# PA14_72870 (Putative glutamate-1-semialdehyde aminotransferase) in Pseudomonas aeruginosa

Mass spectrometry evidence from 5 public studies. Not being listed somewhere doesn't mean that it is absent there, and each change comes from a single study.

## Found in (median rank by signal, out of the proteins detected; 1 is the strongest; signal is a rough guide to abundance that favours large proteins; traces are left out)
  pellicle biofilm; rank 530 of 1800 (1 study)
  cultured cells; rank 1500 of 2700 (4 studies, 860 to 1600)

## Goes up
  10 µM calprotectin vs untreated [Pseudomonas aeruginosa PA14 cells grown in metal-replete chemically defined medium]: 1.5× (n=5)

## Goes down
  nutrient-replete growth vs 48 h nitrogen starvation [Pseudomonas aeruginosa UCBPP-PA14 cells in MOPS minimal medium]: 3.3× (n=4)